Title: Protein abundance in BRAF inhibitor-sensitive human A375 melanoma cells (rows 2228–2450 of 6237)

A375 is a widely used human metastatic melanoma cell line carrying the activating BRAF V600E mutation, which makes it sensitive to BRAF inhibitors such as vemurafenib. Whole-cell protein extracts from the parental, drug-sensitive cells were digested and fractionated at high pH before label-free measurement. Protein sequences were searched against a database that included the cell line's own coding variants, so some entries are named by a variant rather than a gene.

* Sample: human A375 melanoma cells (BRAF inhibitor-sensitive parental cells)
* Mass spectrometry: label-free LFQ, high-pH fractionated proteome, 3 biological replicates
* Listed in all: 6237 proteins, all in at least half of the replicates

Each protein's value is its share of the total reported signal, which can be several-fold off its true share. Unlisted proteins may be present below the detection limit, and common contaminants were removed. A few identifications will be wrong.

Rank	Gene	Accession	Protein name	Share (ppm)
2228	RNASEH2A	O75792	Ribonuclease H2 subunit A	27
2229	ECI1	P42126	Enoyl-CoA delta isomerase 1, mitochondrial	27
2230	SMG9	Q9H0W8	Nonsense-mediated mRNA decay factor SMG9	27
2231	ATP2B4	P23634	Plasma membrane calcium-transporting ATPase 4	27
2232	TK1	P04183	Thymidine kinase, cytosolic	27
2233	PNPO	Q9NVS9	Pyridoxine-5'-phosphate oxidase	27
2234	MRPS26	Q9BYN8	Small ribosomal subunit protein mS26	27
2235	NSA2	O95478	Ribosome biogenesis protein NSA2 homolog	27
2236	TRMT1L	Q7Z2T5	tRNA (guanine(27)-N(2))-dimethyltransferase	27
2237	WASHC4	Q2M389	WASH complex subunit 4	27
2238	SRXN1	Q9BYN0	Sulfiredoxin-1	27
2239	SLC26A2	P50443	Sulfate transporter	27
2240	WDR33	Q9C0J8	pre-mRNA 3' end processing protein WDR33	27
2241	TUBB2A/TUBB2B	Q13885	Tubulin beta-2A chain	27
2242	HACD3	Q9P035	Very-long-chain (3R)-3-hydroxyacyl-CoA dehydratase 3	27
2243	ENSP00000463999_p.M298T	ENSP00000463999_p.M298T		27
2244	HIBADH	P31937	3-hydroxyisobutyrate dehydrogenase, mitochondrial	27
2245	THUMPD3	Q9BV44	tRNA (guanine(6)-N(2))-methyltransferase THUMP3	27
2246	PPP4C	P60510	Serine/threonine-protein phosphatase 4 catalytic subunit	27
2247	GALK2	Q01415	N-acetylgalactosamine kinase	27
2248	REXO4	Q9GZR2	RNA exonuclease 4	27
2249	AP2A2	O94973	AP-2 complex subunit alpha-2	27
2250	PKN1	Q16512	Serine/threonine-protein kinase N1	27
2251	AMPD2	Q01433	AMP deaminase 2	27
2252	GCFC2	P16383	Intron Large complex component GCFC2	27
2253	PEAK1	Q9H792	Inactive tyrosine-protein kinase PEAK1	27
2254	CCZ1/CCZ1B	P86791	Vacuolar fusion protein CCZ1 homolog	27
2255	BAG2	O95816	BAG family molecular chaperone regulator 2	27
2256	PTER	Q96BW5	N-acetyltaurine hydrolase	27
2257	SURF4	O15260	Surfeit locus protein 4	27
2258	CPT2	P23786	Carnitine O-palmitoyltransferase 2, mitochondrial	27
2259	FKBP15	Q5T1M5	FK506-binding protein 15	27
2260	RNF2	Q99496	E3 ubiquitin-protein ligase RING2	27
2261	MRPL37	Q9BZE1	Large ribosomal subunit protein mL37	27
2262	NOP14	P78316	Nucleolar protein 14	27
2263	NDUFS5	O43920	NADH dehydrogenase [ubiquinone] iron-sulfur protein 5	27
2264	RCN2	Q14257	Reticulocalbin-2	27
2265	BRD2	P25440	Bromodomain-containing protein 2	27
2266	TNS3	Q68CZ2	Tensin-3	27
2267	POLA1	P09884	DNA polymerase alpha catalytic subunit	27
2268	GSK3B	P49841	Glycogen synthase kinase-3 beta	27
2269	STX12	Q86Y82	Syntaxin-12	27
2270	ATXN3	D3VVH9	Ataxin-3	27
2271	PSMD10	O75832	26S proteasome non-ATPase regulatory subunit 10	27
2272	SRSF5	Q13243	Serine/arginine-rich splicing factor 5	26
2273	IFITM3	Q01628	Interferon-induced transmembrane protein 3	26
2274	EDF1	O60869	Endothelial differentiation-related factor 1	26
2275	NDUFS8	O00217	NADH dehydrogenase [ubiquinone] iron-sulfur protein 8, mitochondrial	26
2276	LSM12	Q3MHD2	Protein LSM12	26
2277	ZC3H11A	O75152	Zinc finger CCCH domain-containing protein 11A	26
2278	INF2	Q27J81	Inverted formin-2	26
2279	GTF3C2	Q8WUA4	General transcription factor 3C polypeptide 2	26
2280	URB1	O60287	Nucleolar pre-ribosomal-associated protein 1	26
2281	NIT1	Q86X76	Deaminated glutathione amidase	26
2282	CUL5	Q93034	Cullin-5	26
2283	RAP1GDS1	P52306	Rap1 GTPase-GDP dissociation stimulator 1	26
2284	AP3S1	Q92572	AP-3 complex subunit sigma-1	26
2285	UFSP2	Q9NUQ7	Ufm1-specific protease 2	26
2286	STAT6	P42226	Signal transducer and activator of transcription 6	26
2287	YARS2	Q9Y2Z4	Tyrosine--tRNA ligase, mitochondrial	26
2288	DCTN4	Q9UJW0	Dynactin subunit 4	26
2289	CISD1	Q9NZ45	CDGSH iron-sulfur domain-containing protein 1	26
2290	FRYL	O94915	Protein furry homolog-like	26
2291	CD47	Q08722	Leukocyte surface antigen CD47	26
2292	RBM17	Q96I25	Splicing factor 45	26
2293	KLHL42	Q9P2K6	Kelch-like protein 42	26
2294	BUD31	P41223	Protein BUD31 homolog	26
2295	MALT1	Q9UDY8	Mucosa-associated lymphoid tissue lymphoma translocation protein 1	26
2296	IDI1	Q13907	Isopentenyl-diphosphate Delta-isomerase 1	26
2297	BCAR1	P56945	Breast cancer anti-estrogen resistance protein 1	26
2298	BPNT2	Q9NX62	Golgi-resident adenosine 3',5'-bisphosphate 3'-phosphatase	26
2299	NTPCR	Q9BSD7	Cancer-related nucleoside-triphosphatase	26
2300	PCNP	Q8WW12	PEST proteolytic signal-containing nuclear protein	26
2301	ZBTB7A	O95365	Zinc finger and BTB domain-containing protein 7A	26
2302	NEK7	Q8TDX7	Serine/threonine-protein kinase Nek7	26
2303	AAMP	Q13685	Angio-associated migratory cell protein	26
2304	INTS14	Q96SY0	Integrator complex subunit 14	26
2305	LCMT1	Q9UIC8	Leucine carboxyl methyltransferase 1	26
2306	MTX2	O75431	Metaxin-2	26
2307	GPHN	Q9NQX3	Gephyrin	26
2308	SENP3	Q9H4L4	Sentrin-specific protease 3	25
2309	EXOSC9	Q06265	Exosome complex component RRP45	25
2310	ATP6V1F	Q16864	V-type proton ATPase subunit F	25
2311	SRC	P12931	Proto-oncogene tyrosine-protein kinase Src	25
2312	MON2	Q7Z3U7	Protein MON2 homolog	25
2313	PARVA	Q9NVD7	Alpha-parvin	25
2314	SACS	Q9NZJ4	Sacsin	25
2315	LIG3	P49916	DNA ligase 3	25
2316	MOCS3	O95396	Adenylyltransferase and sulfurtransferase MOCS3	25
2317	COMT	P21964	Catechol O-methyltransferase	25
2318	NELFCD	Q8IXH7	Negative elongation factor C/D	25
2319	RAI14	Q9P0K7	Ankycorbin	25
2320	MRPL11	Q9Y3B7	Large ribosomal subunit protein uL11m	25
2321	CLASP2	O75122	CLIP-associating protein 2	25
2322	TRUB1	Q8WWH5	Pseudouridylate synthase TRUB1	25
2323	ITGA5	P08648	Integrin alpha-5	25
2324	MLH1	P40692	DNA mismatch repair protein Mlh1	25
2325	MYCBP	Q99417	c-Myc-binding protein	25
2326	COL6A1	P12109	Collagen alpha-1(VI) chain	25
2327	SNX4	O95219	Sorting nexin-4	25
2328	CPNE1	Q99829	Copine-1	25
2329	SSR1	P43307	Translocon-associated protein subunit alpha	25
2330	LRRFIP1	Q32MZ4	Leucine-rich repeat flightless-interacting protein 1	25
2331	IGF2R	P11717	Cation-independent mannose-6-phosphate receptor	25
2332	GTPBP1	O00178	GTP-binding protein 1	25
2333	PRCC	Q92733	Proline-rich protein PRCC	25
2334	ZMYND8	Q9ULU4	MYND-type zinc finger-containing chromatin reader ZMYND8	25
2335	EIF2D	P41214	Eukaryotic translation initiation factor 2D	25
2336	VPS33B	Q9H267	Vacuolar protein sorting-associated protein 33B	25
2337	RASAL2	Q9UJF2	Ras GTPase-activating protein nGAP	25
2338	CREG1	O75629	Protein CREG1	25
2339	MINPP1	Q9UNW1	Multiple inositol polyphosphate phosphatase 1	25
2340	ATP5F1E/ATP5F1EP2	P56381	ATP synthase F(1) complex subunit epsilon, mitochondrial	25
2341	EXOSC1	Q9Y3B2	Exosome complex component CSL4	25
2342	BICD2	Q8TD16	Protein bicaudal D homolog 2	25
2343	NSUN5	Q96P11	28S rRNA (cytosine-C(5))-methyltransferase	25
2344	ZCCHC8	Q6NZY4	Zinc finger CCHC domain-containing protein 8	25
2345	CAMSAP2	Q08AD1	Calmodulin-regulated spectrin-associated protein 2	25
2346	PTGES2	Q9H7Z7	Prostaglandin E synthase 2	25
2347	NT5DC3	Q86UY8	5'-nucleotidase domain-containing protein 3	25
2348	TARS2	Q9BW92	Threonine--tRNA ligase, mitochondrial	25
2349	SLC20A1	Q8WUM9	Sodium-dependent phosphate transporter 1	25
2350	CERS2	Q96G23	Ceramide synthase 2	25
2351	ELMO1	Q92556	Engulfment and cell motility protein 1	25
2352	PAF1	Q8N7H5	RNA polymerase II-associated factor 1 homolog	25
2353	AKT3	Q9Y243	RAC-gamma serine/threonine-protein kinase	25
2354	IMP3	Q9NV31	U3 small nucleolar ribonucleoprotein protein IMP3	25
2355	SLC12A2	P55011	Solute carrier family 12 member 2	25
2356	AP2S1	P53680	AP-2 complex subunit sigma	25
2357	TOE1	Q96GM8	Target of EGR1 protein 1	25
2358	LPP	Q93052	Lipoma-preferred partner	25
2359	PGRMC1	O00264	Membrane-associated progesterone receptor component 1	25
2360	LANCL2	Q9NS86	LanC-like protein 2	25
2361	C17orf75	Q9HAS0	Protein Njmu-R1	25
2362	TOMM7	Q9P0U1	Mitochondrial import receptor subunit TOM7 homolog	25
2363	PI4K2A	Q9BTU6	Phosphatidylinositol 4-kinase type 2-alpha	25
2364	XRCC1	P18887	DNA repair protein XRCC1	25
2365	ABCF3	Q9NUQ8	ATP-binding cassette sub-family F member 3	25
2366	C11orf98	E9PRG8	Uncharacterized protein C11orf98	25
2367	YME1L1	Q96TA2	ATP-dependent zinc metalloprotease YME1L1	25
2368	ZNF638	Q14966	Zinc finger protein 638	25
2369	ALAD	P13716	Delta-aminolevulinic acid dehydratase	25
2370	CCNB1	P14635	G2/mitotic-specific cyclin-B1	25
2371	SMAD4	Q13485	Mothers against decapentaplegic homolog 4	25
2372	STK24	Q9Y6E0	Serine/threonine-protein kinase 24	24
2373	PTCD3	Q96EY7	Small ribosomal subunit protein mS39	24
2374	FLAD1	Q8NFF5	FAD synthase	24
2375	ARFIP1	P53367	Arfaptin-1	24
2376	SMARCD2	Q92925	SWI/SNF-related matrix-associated actin-dependent regulator of chromatin subfamily D member 2	24
2377	TFIP11	Q9UBB9	Tuftelin-interacting protein 11	24
2378	SMARCAD1	Q9H4L7	SWI/SNF-related matrix-associated actin-dependent regulator of chromatin subfamily A containing DEAD/H box 1	24
2379	RTN3	O95197	Reticulon-3	24
2380	ASF1B	Q9NVP2	Histone chaperone ASF1B	24
2381	MRPS23	Q9Y3D9	Small ribosomal subunit protein mS23	24
2382	CMSS1	Q9BQ75	Protein CMSS1	24
2383	CCNT1	O60563	Cyclin-T1	24
2384	CDC23	Q9UJX2	Cell division cycle protein 23 homolog	24
2385	KDM3B	Q7LBC6	Lysine-specific demethylase 3B	24
2386	MRPL9	Q9BYD2	Large ribosomal subunit protein bL9m	24
2387	NELFB	Q8WX92	Negative elongation factor B	24
2388	ARHGAP17	Q68EM7	Rho GTPase-activating protein 17	24
2389	IMP4	Q96G21	U3 small nucleolar ribonucleoprotein protein IMP4	24
2390	SACM1L	Q9NTJ5	Phosphatidylinositol-3-phosphatase SAC1	24
2391	ARF6	P62330	ADP-ribosylation factor 6	24
2392	GPATCH4	Q5T3I0	G patch domain-containing protein 4	24
2393	TMEM14C	Q9P0S9	Transmembrane protein 14C	24
2394	UTRN	P46939	Utrophin	24
2395	THEM4	Q5T1C6	Acyl-coenzyme A thioesterase THEM4	24
2396	PPP4R2	Q9NY27	Serine/threonine-protein phosphatase 4 regulatory subunit 2	24
2397	WASL	O00401	Actin nucleation-promoting factor WASL	24
2398	SREK1	Q8WXA9	Splicing regulatory glutamine/lysine-rich protein 1	24
2399	ADD3	Q9UEY8	Gamma-adducin	24
2400	TOMM5	Q8N4H5	Mitochondrial import receptor subunit TOM5 homolog	24
2401	CNOT9	Q92600	CCR4-NOT transcription complex subunit 9	24
2402	DNPH1	O43598	5-hydroxymethyl-dUMP N-hydrolase	24
2403	RBM42	Q9BTD8	RNA-binding protein 42	24
2404	DAG1	ENSP00000442600_p.S14W	Dystroglycan	24
2405	ARIH1	Q9Y4X5	E3 ubiquitin-protein ligase ARIH1	24
2406	MRPS9	P82933	Small ribosomal subunit protein uS9m	24
2407	TMF1	P82094	TATA element modulatory factor	24
2408	MRPL46	Q9H2W6	Large ribosomal subunit protein mL46	24
2409	WRNIP1	Q96S55	ATPase WRNIP1	24
2410	CCDC22	O60826	Coiled-coil domain-containing protein 22	24
2411	PC	P11498	Pyruvate carboxylase, mitochondrial	24
2412	GOPC	Q9HD26	Golgi-associated PDZ and coiled-coil motif-containing protein	24
2413	RPRD1A	Q96P16	Regulation of nuclear pre-mRNA domain-containing protein 1A	24
2414	WDR64	B1ANS9	WD repeat-containing protein 64	24
2415	SNX12	Q9UMY4	Sorting nexin-12	24
2416	NDUFAF4	Q9P032	NADH dehydrogenase [ubiquinone] 1 alpha subcomplex assembly factor 4	24
2417	SNX6	Q9UNH7	Sorting nexin-6	24
2418	DCTN3	O75935	Dynactin subunit 3	23
2419	MFAP1	P55081	Microfibrillar-associated protein 1	23
2420	ERCC6L	Q2NKX8	DNA excision repair protein ERCC-6-like	23
2421	STAM	Q92783	Signal transducing adapter molecule 1	23
2422	SPTBN2	O15020	Spectrin beta chain, non-erythrocytic 2	23
2423	POLR3G	O15318	DNA-directed RNA polymerase III subunit RPC7	23
2424	MICOS13	Q5XKP0	MICOS complex subunit MIC13	23
2425	UBE2A	P49459	Ubiquitin-conjugating enzyme E2 A	23
2426	NOL7	Q9UMY1	U3 small nucleolar RNA-associated protein NOL7	23
2427	UBE2G1	P62253	Ubiquitin-conjugating enzyme E2 G1	23
2428	CWC22	Q9HCG8	Pre-mRNA-splicing factor CWC22 homolog	23
2429	KRAS	P01116	GTPase KRas	23
2430	GOLGA4	Q13439	Golgin subfamily A member 4	23
2431	HIKESHI	Q53FT3	Protein Hikeshi	23
2432	EXOC7	Q9UPT5	Exocyst complex component 7	23
2433	IDH3G	P51553	Isocitrate dehydrogenase [NAD] subunit gamma, mitochondrial	23
2434	LIG1	P18858	DNA ligase 1	23
2435	PAXBP1	Q9Y5B6	PAX3- and PAX7-binding protein 1	23
2436	RAB8A	P61006	Ras-related protein Rab-8A	23
2437	CWC27	Q6UX04	Spliceosome-associated protein CWC27 homolog	23
2438	TRAPPC3	O43617	Trafficking protein particle complex subunit 3	23
2439	MRPL14	Q6P1L8	Large ribosomal subunit protein uL14m	23
2440	HDHD2	Q9H0R4	Haloacid dehalogenase-like hydrolase domain-containing protein 2	23
2441	DOHH	Q9BU89	Deoxyhypusine hydroxylase	23
2442	IDH2	P48735	Isocitrate dehydrogenase [NADP], mitochondrial	23
2443	CDC27	P30260	Cell division cycle protein 27 homolog	23
2444	CYB5R2	Q6BCY4	NADH-cytochrome b5 reductase 2	23
2445	SP1	P08047	Transcription factor Sp1	23
2446	CTPS2	Q9NRF8	CTP synthase 2	23
2447	ELP3	Q9H9T3	Elongator complex protein 3	23
2448	GALK1	P51570	Galactokinase	23
2449	SBNO1	A3KN83	Protein strawberry notch homolog 1	23
2450	HEXIM1	O94992	Protein HEXIM1	23